TG 16:1_38:7

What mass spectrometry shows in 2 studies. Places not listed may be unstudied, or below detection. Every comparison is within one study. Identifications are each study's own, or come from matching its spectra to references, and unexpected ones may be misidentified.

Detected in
• liver (Mus musculus)	1 study
• liver tumor (Mus musculus)	1 study

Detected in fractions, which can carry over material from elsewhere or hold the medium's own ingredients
• SH-SY5Y cells, endolysosomes (Homo sapiens)	1 study

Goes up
• high fat diet vs control diet, both PBS injected — liver of adult male C57BL/6N mice — 5.4-fold (n=4)